== Scaper S-phase cyclin A-associated protein in the ER, Rattus norvegicus ==

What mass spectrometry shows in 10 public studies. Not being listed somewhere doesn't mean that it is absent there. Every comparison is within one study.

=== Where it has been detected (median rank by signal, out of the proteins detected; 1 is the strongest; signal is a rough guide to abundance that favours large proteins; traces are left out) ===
- hippocampus — #3200 of 7300 (2 studies, 2800 to 3500)
- PC12 cells — #2400 of 3900 (1 study)
- cortical neurons — #2700 of 4700 (1 study)
- medial prefrontal cortex — #2900 of 4500 (1 study)
- neurointermediate lobe of pituitary — #4100 of 7400 (2 studies, 3400 to 4800)
- heart — #4600 of 6700 (1 study)
- INS-1E cells — #5600 of 10000 (1 study)

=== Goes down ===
- rat INS-1E insulinoma cells; thapsigargin 200 nM (24 h) vs untreated: 1.4x (n=2)

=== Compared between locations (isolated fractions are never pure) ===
- Rattus norvegicus INS-1E cells; cytoplasm vs total lysate: 2.1x lower (n=3)
- Rattus norvegicus INS-1E cells; membrane fraction vs total lysate: 1.5x higher (n=3)